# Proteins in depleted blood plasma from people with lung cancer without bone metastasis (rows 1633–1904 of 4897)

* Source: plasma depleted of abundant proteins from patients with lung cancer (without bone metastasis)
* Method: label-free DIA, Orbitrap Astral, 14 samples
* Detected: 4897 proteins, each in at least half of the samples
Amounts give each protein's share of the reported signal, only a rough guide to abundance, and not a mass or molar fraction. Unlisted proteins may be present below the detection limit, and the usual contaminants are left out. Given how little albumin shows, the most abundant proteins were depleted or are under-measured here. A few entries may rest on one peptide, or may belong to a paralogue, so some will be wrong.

TBC1D10B (TBC1 domain family member 10B) [Q4KMP7]: 56 ppm; DIP2B (Disco-interacting protein 2 homolog B) [Q9P265]: 56 ppm, found in 13 of 14; IGLV5-45 (Immunoglobulin lambda variable 5-45) [A0A087WSX0]: 56 ppm; ACOT2 (Acyl-coenzyme A thioesterase 2, mitochondrial) [P49753]: 55 ppm; KPNA4 (Importin subunit alpha-3) [O00629]: 55 ppm; PSMD14 (26S proteasome non-ATPase regulatory subunit 14) [O00487]: 55 ppm; TFRC (Transferrin receptor protein 1) [P02786]: 55 ppm; LTBP2 (Latent-transforming growth factor beta-binding protein 2) [Q14767]: 55 ppm; PEPD (Xaa-Pro dipeptidase) [P12955]: 55 ppm; BLVRA (Biliverdin reductase A) [P53004]: 55 ppm; TLN2 (Talin-2) [Q9Y4G6]: 55 ppm; SEC61A1 (Protein transport protein Sec61 subunit alpha isoform 1) [P61619]: 55 ppm; TBCB (Tubulin-folding cofactor B) [Q99426]: 55 ppm; EXOC5 (Exocyst complex component 5) [O00471]: 55 ppm; PTDSS2 (Phosphatidylserine synthase 2) [Q9BVG9]: 55 ppm; DAG1 (Dystroglycan 1) [Q14118]: 55 ppm; PCCB (Propionyl-CoA carboxylase beta chain, mitochondrial) [P05166]: 55 ppm; SKP1 (S-phase kinase-associated protein 1) [P63208]: 55 ppm; COPS6 (COP9 signalosome complex subunit 6) [Q7L5N1]: 55 ppm; TMEM256 (Transmembrane protein 256) [Q8N2U0]: 55 ppm; USP14 (Ubiquitin carboxyl-terminal hydrolase 14) [P54578]: 54 ppm; SPN (Leukosialin) [P16150]: 54 ppm.
MAP3K5 (Mitogen-activated protein kinase kinase kinase 5) [Q99683]: 54 ppm; OSTF1 (Osteoclast-stimulating factor 1) [Q92882]: 54 ppm; HPS1 (BLOC-3 complex member HPS1) [Q92902]: 54 ppm; IGHV3-13 (Immunoglobulin heavy variable 3-13) [P01766]: 54 ppm; COPS4 (COP9 signalosome complex subunit 4) [Q9BT78]: 54 ppm; FYCO1 (FYVE and coiled-coil domain-containing protein 1) [Q9BQS8]: 54 ppm; LOX (Protein-lysine 6-oxidase) [P28300]: 54 ppm; ZBTB33 (Transcriptional regulator Kaiso) [Q86T24]: 54 ppm; MAN2A2 (Alpha-mannosidase 2x) [P49641]: 54 ppm; NHLRC2 (NHL repeat-containing protein 2) [Q8NBF2]: 54 ppm; PSMD3 (26S proteasome non-ATPase regulatory subunit 3) [O43242]: 54 ppm; FRZB (Secreted frizzled-related protein 3) [Q92765]: 54 ppm; OCIAD1 (OCIA domain-containing protein 1) [Q9NX40]: 54 ppm; COPG2 (Coatomer subunit gamma-2) [Q9UBF2]: 54 ppm; MCCC2 (Methylcrotonoyl-CoA carboxylase beta chain, mitochondrial) [Q9HCC0]: 54 ppm; EHBP1L1 (EH domain-binding protein 1-like protein 1) [Q8N3D4]: 54 ppm; ASS1 (Argininosuccinate synthase) [P00966]: 54 ppm; CTPS1 (CTP synthase 1) [P17812]: 54 ppm; CALHM5 (Calcium homeostasis modulator protein 5) [Q8N5C1]: 54 ppm, found in 13 of 14; APOBR (Apolipoprotein B receptor) [Q0VD83]: 54 ppm; NDUFB3 (NADH dehydrogenase [ubiquinone] 1 beta subcomplex subunit 3) [O43676]: 54 ppm; SAMD14 (Sterile alpha motif domain-containing protein 14) [Q8IZD0]: 54 ppm.
EIF4E (Eukaryotic translation initiation factor 4E) [P06730]: 54 ppm; ACOT8 (Acyl-coenzyme A thioesterase 8) [O14734]: 54 ppm; MST1 (Hepatocyte growth factor-like protein) [P26927]: 54 ppm; PPP6R3 (Serine/threonine-protein phosphatase 6 regulatory subunit 3) [Q5H9R7]: 54 ppm; PIN4 (Peptidyl-prolyl cis-trans isomerase NIMA-interacting 4) [Q9Y237]: 54 ppm; ERP29 (Endoplasmic reticulum resident protein 29) [P30040]: 53 ppm; PGAM5 (Serine/threonine-protein phosphatase PGAM5, mitochondrial) [Q96HS1]: 53 ppm; PRNP (Major prion protein) [P04156]: 53 ppm; ADSL (Adenylosuccinate lyase) [P30566]: 53 ppm; NDUFAF4 (NADH dehydrogenase [ubiquinone] 1 alpha subcomplex assembly factor 4) [Q9P032]: 53 ppm; LMNA (Prelamin-A/C) [P02545]: 53 ppm; OCRL (Inositol polyphosphate 5-phosphatase OCRL) [Q01968]: 53 ppm; EPRS1 (Bifunctional glutamate/proline--tRNA ligase) [P07814]: 53 ppm; BPNT2 (Golgi-resident adenosine 3',5'-bisphosphate 3'-phosphatase) [Q9NX62]: 53 ppm; TRIM25 (E3 ubiquitin/ISG15 ligase TRIM25) [Q14258]: 53 ppm; FGFR1OP2 (FGFR1 oncogene partner 2) [Q9NVK5]: 53 ppm; AP1S2 (AP-1 complex subunit sigma-2) [P56377]: 53 ppm; HTT (Huntingtin) [P42858]: 53 ppm; HSPA4 (Heat shock 70 kDa protein 4) [P34932]: 53 ppm; FDPS (Farnesyl pyrophosphate synthase) [P14324]: 53 ppm; MESD (LRP chaperone MESD) [Q14696]: 53 ppm; LAMTOR2 (Ragulator complex protein LAMTOR2) [Q9Y2Q5]: 53 ppm.
HGS (Hepatocyte growth factor-regulated tyrosine kinase substrate) [O14964]: 53 ppm; ZNF185 (Zinc finger protein 185) [O15231]: 53 ppm; TSPAN33 (Tetraspanin-33) [Q86UF1]: 53 ppm; CD109 (CD109 antigen) [Q6YHK3]: 53 ppm; ADD1 (Alpha-adducin) [P35611]: 53 ppm; PFDN6 (Prefoldin subunit 6) [O15212]: 52 ppm; GRK6 (G protein-coupled receptor kinase 6) [P43250]: 52 ppm; ERLIN2 (Erlin-2) [O94905]: 52 ppm; EIF4H (Eukaryotic translation initiation factor 4H) [Q15056]: 52 ppm; EHD4 (EH domain-containing protein 4) [Q9H223]: 52 ppm; MAP2K3 (Dual specificity mitogen-activated protein kinase kinase 3) [P46734]: 52 ppm; RUVBL2 (RuvB-like 2) [Q9Y230]: 52 ppm; DEGS1 (Sphingolipid delta(4)-desaturase DES1) [O15121]: 52 ppm, found in 13 of 14; IST1 (IST1 homolog) [P53990]: 52 ppm; IGFBP1 (Insulin-like growth factor-binding protein 1) [P08833]: 52 ppm; UQCRH (Cytochrome b-c1 complex subunit 6, mitochondrial) [P07919]: 52 ppm; FAM98A (Protein FAM98A) [Q8NCA5]: 52 ppm; ABCB7 (Iron-sulfur clusters transporter ABCB7, mitochondrial) [O75027]: 52 ppm; RDX (Radixin) [P35241]: 52 ppm; NDUFB8 (NADH dehydrogenase [ubiquinone] 1 beta subcomplex subunit 8, mitochondrial) [O95169]: 52 ppm; PDP1 ([Pyruvate dehydrogenase [acetyl-transferring]]-phosphatase 1, mitochondrial) [Q9P0J1]: 52 ppm; TP53I3 (Quinone oxidoreductase PIG3) [Q53FA7]: 52 ppm, found in 11 of 14.
NDUFS8 (NADH dehydrogenase [ubiquinone] iron-sulfur protein 8, mitochondrial) [O00217]: 52 ppm; TMA7B/TMA7 (Translation machinery-associated protein 7B) [A0A024R1R8]: 51 ppm; FAM114A2 (Protein FAM114A2) [Q9NRY5]: 51 ppm; STAT1 (Signal transducer and activator of transcription 1-alpha/beta) [P42224]: 51 ppm; FAHD1 (Oxaloacetate tautomerase FAHD1, mitochondrial) [Q6P587]: 51 ppm; HBD (Hemoglobin subunit delta) [P02042]: 51 ppm; DPP7 (Dipeptidyl peptidase 2) [Q9UHL4]: 51 ppm; MT-ND1 (NADH-ubiquinone oxidoreductase chain 1) [P03886]: 51 ppm, found in 13 of 14; CHMP4B (Charged multivesicular body protein 4b) [Q9H444]: 51 ppm; PPP3R1 (Calcineurin subunit B type 1) [P63098]: 51 ppm; PCK2 (Phosphoenolpyruvate carboxykinase [GTP], mitochondrial) [Q16822]: 51 ppm; CREBRF (CREB3 regulatory factor) [Q8IUR6]: 51 ppm, found in 12 of 14; COASY (Bifunctional coenzyme A synthase) [Q13057]: 51 ppm; EML2 (Echinoderm microtubule-associated protein-like 2) [O95834]: 51 ppm; HDHD3 (Haloacid dehalogenase-like hydrolase domain-containing protein 3) [Q9BSH5]: 51 ppm; POTEF (POTE ankyrin domain family member F) [A5A3E0]: 51 ppm; JAGN1 (Protein jagunal homolog 1) [Q8N5M9]: 51 ppm; ALG10 (Dol-P-Glc:Glc(2)Man(9)GlcNAc(2)-PP-Dol alpha-1,2-glucosyltransferase) [Q5BKT4]: 51 ppm; SLAIN2 (SLAIN motif-containing protein 2) [Q9P270]: 51 ppm; RRBP1 (Ribosome-binding protein 1) [Q9P2E9]: 51 ppm; YIPF5 (Protein YIPF5) [Q969M3]: 51 ppm; GID8 (Glucose-induced degradation protein 8 homolog) [Q9NWU2]: 51 ppm.
VSIR (V-type immunoglobulin domain-containing suppressor of T-cell activation) [Q9H7M9]: 51 ppm; ELMOD2 (ELMO domain-containing protein 2) [Q8IZ81]: 51 ppm; TBCD (Tubulin-specific chaperone D) [Q9BTW9]: 51 ppm; METAP1 (Methionine aminopeptidase 1) [P53582]: 51 ppm; ACP2 (Lysosomal acid phosphatase) [P11117]: 51 ppm; RETN (Resistin) [Q9HD89]: 50 ppm; BNIP2 (BCL2/adenovirus E1B 19 kDa protein-interacting protein 2) [Q12982]: 50 ppm; ACAT1 (Acetyl-CoA acetyltransferase, mitochondrial) [P24752]: 50 ppm; MAP2K1 (Dual specificity mitogen-activated protein kinase kinase 1) [Q02750]: 50 ppm; PSMD2 (26S proteasome non-ATPase regulatory subunit 2) [Q13200]: 50 ppm; EIF3D (Eukaryotic translation initiation factor 3 subunit D) [O15371]: 50 ppm; C1orf198 (Uncharacterized protein C1orf198) [Q9H425]: 50 ppm; CMTM3 (CKLF-like MARVEL transmembrane domain-containing protein 3) [Q96MX0]: 50 ppm; TTC1 (Tetratricopeptide repeat protein 1) [Q99614]: 50 ppm; CRTAP (Cartilage-associated protein) [O75718]: 50 ppm; EFHD2 (EF-hand domain-containing protein D2) [Q96C19]: 50 ppm; ITSN2 (Intersectin-2) [Q9NZM3]: 50 ppm; OPHN1 (Oligophrenin-1) [O60890]: 50 ppm; ADH1B (All-trans-retinol dehydrogenase [NAD(+)] ADH1B) [P00325]: 50 ppm; PDGFD (Platelet-derived growth factor D) [Q9GZP0]: 50 ppm; RAB33A (Ras-related protein Rab-33A) [Q14088]: 50 ppm; PRKAG1 (5'-AMP-activated protein kinase subunit gamma-1) [P54619]: 50 ppm.
IKBKB (Inhibitor of nuclear factor kappa-B kinase subunit beta) [O14920]: 50 ppm; BET1L (BET1-like protein) [Q9NYM9]: 50 ppm; ZC3HAV1L (Zinc finger CCCH-type antiviral protein 1-like) [Q96H79]: 50 ppm; EPDR1 (Mammalian ependymin-related protein 1) [Q9UM22]: 50 ppm; MT-ND5 (NADH-ubiquinone oxidoreductase chain 5) [P03915]: 50 ppm; ESD (S-formylglutathione hydrolase) [P10768]: 50 ppm; EXOC3L4 (Exocyst complex component 3-like protein 4) [Q17RC7]: 50 ppm; VAMP3 (Vesicle-associated membrane protein 3) [Q15836]: 49 ppm; MAPK3 (Mitogen-activated protein kinase 3) [P27361]: 49 ppm; TWF1 (Twinfilin-1) [Q12792]: 49 ppm; CXCR4 (C-X-C chemokine receptor type 4) [P61073]: 49 ppm; INPP5D (Phosphatidylinositol 3,4,5-trisphosphate 5-phosphatase 1) [Q92835]: 49 ppm; DAPP1 (Dual adapter for phosphotyrosine and 3-phosphotyrosine and 3-phosphoinositide) [Q9UN19]: 49 ppm; TMEM222 (Transmembrane protein 222) [Q9H0R3]: 49 ppm; IGHV3-64 (Immunoglobulin heavy variable 3-64) [A0A075B6Q5]: 49 ppm; CHMP2A (Charged multivesicular body protein 2a) [O43633]: 49 ppm; CDC37 (Hsp90 co-chaperone Cdc37) [Q16543]: 49 ppm; GBF1 (Golgi-specific brefeldin A-resistance guanine nucleotide exchange factor 1) [Q92538]: 49 ppm; NDUFA5 (NADH dehydrogenase [ubiquinone] 1 alpha subcomplex subunit 5) [Q16718]: 49 ppm; ALDH1A1 (Aldehyde dehydrogenase 1A1) [P00352]: 49 ppm; ACADS (Short-chain specific acyl-CoA dehydrogenase, mitochondrial) [P16219]: 49 ppm; PREB (Guanine nucleotide-exchange factor SEC12) [Q9HCU5]: 49 ppm.
EIF2B3 (Translation initiation factor eIF2B subunit gamma) [Q9NR50]: 49 ppm; FGD3 (FYVE, RhoGEF and PH domain-containing protein 3) [Q5JSP0]: 49 ppm; EPHX2 (Bifunctional epoxide hydrolase 2) [P34913]: 49 ppm; TSPAN15 (Tetraspanin-15) [O95858]: 49 ppm; STOML2 (Stomatin-like protein 2, mitochondrial) [Q9UJZ1]: 49 ppm; NAXE (NAD(P)H-hydrate epimerase) [Q8NCW5]: 49 ppm; STK26 (Serine/threonine-protein kinase 26) [Q9P289]: 49 ppm; RCN1 (Reticulocalbin-1) [Q15293]: 49 ppm; DUT (Deoxyuridine 5'-triphosphate nucleotidohydrolase, mitochondrial) [P33316]: 49 ppm; CSNK1G3 (Casein kinase I isoform gamma-3) [Q9Y6M4]: 49 ppm; RIC1 (Guanine nucleotide exchange factor subunit RIC1) [Q4ADV7]: 49 ppm, found in 12 of 14; PTPRA (Receptor-type tyrosine-protein phosphatase alpha) [P18433]: 49 ppm; PRRC2A (Protein PRRC2A) [P48634]: 48 ppm; L2HGDH (L-2-hydroxyglutarate dehydrogenase, mitochondrial) [Q9H9P8]: 48 ppm; TMEM263 (Transmembrane protein 263) [Q8WUH6]: 48 ppm; UBE2H (Ubiquitin-conjugating enzyme E2 H) [P62256]: 48 ppm; MAN1C1 (Mannosyl-oligosaccharide 1,2-alpha-mannosidase IC) [Q9NR34]: 48 ppm, found in 8 of 14; VAV3 (Guanine nucleotide exchange factor VAV3) [Q9UKW4]: 48 ppm; MINDY1 (Ubiquitin carboxyl-terminal hydrolase MINDY-1) [Q8N5J2]: 48 ppm; STAT2 (Signal transducer and activator of transcription 2) [P52630]: 48 ppm; POMT1 (Protein O-mannosyl-transferase 1) [Q9Y6A1]: 48 ppm; MOGS (Mannosyl-oligosaccharide glucosidase) [Q13724]: 48 ppm.
PFKM (ATP-dependent 6-phosphofructokinase, muscle type) [P08237]: 48 ppm; MPRIP (Myosin phosphatase Rho-interacting protein) [Q6WCQ1]: 48 ppm; NRDC (Nardilysin) [O43847]: 48 ppm; ACAA2 (3-ketoacyl-CoA thiolase, mitochondrial) [P42765]: 48 ppm; INPP4B (Inositol polyphosphate 4-phosphatase type II) [O15327]: 48 ppm; RGCC (Regulator of cell cycle RGCC) [Q9H4X1]: 48 ppm; NUCB2 (Nucleobindin-2) [P80303]: 48 ppm; MBLAC2 (Acyl-coenzyme A thioesterase MBLAC2) [Q68D91]: 48 ppm; FAH (Fumarylacetoacetase) [P16930]: 48 ppm; PLCB3 (1-phosphatidylinositol 4,5-bisphosphate phosphodiesterase beta-3) [Q01970]: 48 ppm; ANP32B (Acidic leucine-rich nuclear phosphoprotein 32 family member B) [Q92688]: 48 ppm; AKR1B1 (Aldo-keto reductase family 1 member B1) [P15121]: 48 ppm; CSE1L (Exportin-2) [P55060]: 48 ppm; TMCO1 (Calcium load-activated calcium channel) [Q9UM00]: 48 ppm; OXSR1 (Serine/threonine-protein kinase OSR1) [O95747]: 48 ppm; SH3PXD2B (SH3 and PX domain-containing protein 2B) [A1X283]: 48 ppm; NMI (N-myc-interactor) [Q13287]: 48 ppm; BZW1 (eIF5-mimic protein 2) [Q7L1Q6]: 48 ppm; PSMB8 (Proteasome subunit beta type-8) [P28062]: 48 ppm; MLKL (Mixed lineage kinase domain-like protein) [Q8NB16]: 48 ppm; SEC24C (Protein transport protein Sec24C) [P53992]: 48 ppm; SLC6A6 (Sodium- and chloride-dependent taurine transporter) [P31641]: 48 ppm.
ENO2 (Gamma-enolase) [P09104]: 48 ppm; COPS5 (COP9 signalosome complex subunit 5) [Q92905]: 47 ppm; ATRN (Attractin) [O75882]: 47 ppm; SLC27A2 (Long-chain fatty acid transport protein 2) [O14975]: 47 ppm, found in 13 of 14; HYI (Putative hydroxypyruvate isomerase) [Q5T013]: 47 ppm, found in 10 of 14; INHBC (Inhibin beta C chain) [P55103]: 47 ppm; PPP1R14A (Protein phosphatase 1 regulatory subunit 14A) [Q96A00]: 47 ppm; NDUFB11 (NADH dehydrogenase [ubiquinone] 1 beta subcomplex subunit 11, mitochondrial) [Q9NX14]: 47 ppm; FUT8 (Alpha-(1,6)-fucosyltransferase) [Q9BYC5]: 47 ppm; PIK3R1 (Phosphatidylinositol 3-kinase regulatory subunit alpha) [P27986]: 47 ppm; PSMD1 (26S proteasome non-ATPase regulatory subunit 1) [Q99460]: 47 ppm; PSMB7 (Proteasome subunit beta type-7) [Q99436]: 47 ppm; AP3S1 (AP-3 complex subunit sigma-1) [Q92572]: 47 ppm; PNPT1 (Polyribonucleotide nucleotidyltransferase 1, mitochondrial) [Q8TCS8]: 47 ppm; GPSM3 (G-protein-signaling modulator 3) [Q9Y4H4]: 47 ppm; CAB39 (Calcium-binding protein 39) [Q9Y376]: 47 ppm; GSK3B (Glycogen synthase kinase-3 beta) [P49841]: 47 ppm; MAP4K2 (Mitogen-activated protein kinase kinase kinase kinase 2) [Q12851]: 47 ppm; TESC (Calcineurin B homologous protein 3) [Q96BS2]: 47 ppm; NEK10 (Serine/threonine-protein kinase Nek10) [Q6ZWH5]: 47 ppm; KIAA2013 (Uncharacterized protein KIAA2013) [Q8IYS2]: 47 ppm; ELOB (Elongin-B) [Q15370]: 47 ppm.
IKBIP (Inhibitor of nuclear factor kappa-B kinase-interacting protein) [Q70UQ0]: 47 ppm; MBOAT2 (Membrane-bound glycerophospholipid O-acyltransferase 2) [Q6ZWT7]: 47 ppm; ATP6V1C1 (V-type proton ATPase subunit C 1) [P21283]: 47 ppm; NDUFA12 (NADH dehydrogenase [ubiquinone] 1 alpha subcomplex subunit 12) [Q9UI09]: 46 ppm; BDNF (Neurotrophic factor BDNF precursor form) [P23560]: 46 ppm; RBPMS2 (RNA-binding protein with multiple splicing 2) [Q6ZRY4]: 46 ppm; VPS16 (Vacuolar protein sorting-associated protein 16 homolog) [Q9H269]: 46 ppm; RAB35 (Ras-related protein Rab-35) [Q15286]: 46 ppm; DNAH2 (Dynein axonemal heavy chain 2) [Q9P225]: 46 ppm, found in 13 of 14; TNFSF13 (Tumor necrosis factor ligand superfamily member 13) [O75888]: 46 ppm; EXOC3L2 (Exocyst complex component 3-like protein 2) [Q2M3D2]: 46 ppm; IQGAP1 (Ras GTPase-activating-like protein IQGAP1) [P46940]: 46 ppm; GYG1 (Glycogenin-1) [P46976]: 46 ppm; MFSD6 (Major facilitator superfamily domain-containing protein 6) [Q6ZSS7]: 46 ppm; CDV3 (Protein CDV3 homolog) [Q9UKY7]: 46 ppm; DCTN4 (Dynactin subunit 4) [Q9UJW0]: 46 ppm; SLC35B4 (Nucleotide sugar transporter SLC35B4) [Q969S0]: 46 ppm; CLEC2L (C-type lectin domain family 2 member L) [P0C7M8]: 46 ppm; EIF2B1 (Translation initiation factor eIF2B subunit alpha) [Q14232]: 46 ppm; KANK2 (KN motif and ankyrin repeat domain-containing protein 2) [Q63ZY3]: 46 ppm; ARF5 (ADP-ribosylation factor 5) [P84085]: 46 ppm; NDC80 (Kinetochore protein NDC80 homolog) [O14777]: 46 ppm, found in 13 of 14.
PPP2R5D (Serine/threonine-protein phosphatase 2A 56 kDa regulatory subunit delta isoform) [Q14738]: 46 ppm; CBR1 (Carbonyl reductase [NADPH] 1) [P16152]: 46 ppm; NR4A3 (Nuclear receptor subfamily 4 group A member 3) [Q92570]: 46 ppm; COPS2 (COP9 signalosome complex subunit 2) [P61201]: 46 ppm; METAP2 (Methionine aminopeptidase 2) [P50579]: 46 ppm; DNM3 (Dynamin-3) [Q9UQ16]: 45 ppm; TMX4 (Thioredoxin-related transmembrane protein 4) [Q9H1E5]: 45 ppm; RABEP1 (Rab GTPase-binding effector protein 1) [Q15276]: 45 ppm; PARP9 (Protein mono-ADP-ribosyltransferase PARP9) [Q8IXQ6]: 45 ppm; CARS2 (Probable cysteine--tRNA ligase, mitochondrial) [Q9HA77]: 45 ppm; SAR1B (Small COPII coat GTPase SAR1B) [Q9Y6B6]: 45 ppm; PPP1CC (Serine/threonine-protein phosphatase PP1-gamma catalytic subunit) [P36873]: 45 ppm; CSNK2A2 (Casein kinase II subunit alpha') [P19784]: 45 ppm; AHNAK2 (Protein AHNAK2) [Q8IVF2]: 45 ppm; GUSB (Beta-glucuronidase) [P08236]: 45 ppm; SNX6 (Sorting nexin-6) [Q9UNH7]: 45 ppm; PIP4K2C (Phosphatidylinositol 5-phosphate 4-kinase type-2 gamma) [Q8TBX8]: 45 ppm; LACTB (Serine beta-lactamase-like protein LACTB, mitochondrial) [P83111]: 45 ppm; SFTPB (Pulmonary surfactant-associated protein B) [P07988]: 45 ppm; NUTF2 (Nuclear transport factor 2) [P61970]: 45 ppm; ZC3HAV1 (Zinc finger CCCH-type antiviral protein 1) [Q7Z2W4]: 45 ppm; CHUK (Inhibitor of nuclear factor kappa-B kinase subunit alpha) [O15111]: 45 ppm.
PRKD2 (Serine/threonine-protein kinase D2) [Q9BZL6]: 45 ppm; NSDHL (Sterol-4-alpha-carboxylate 3-dehydrogenase, decarboxylating) [Q15738]: 45 ppm; SEC23A (Protein transport protein Sec23A) [Q15436]: 45 ppm; NMT1 (Glycylpeptide N-tetradecanoyltransferase 1) [P30419]: 45 ppm; TMPPE (Transmembrane protein with metallophosphoesterase domain) [Q6ZT21]: 45 ppm; GRAP2 (GRB2-related adapter protein 2) [O75791]: 45 ppm; LGALS12 (Galectin-12) [Q96DT0]: 45 ppm; IGHV1-2 (Immunoglobulin heavy variable 1-2) [P23083]: 45 ppm.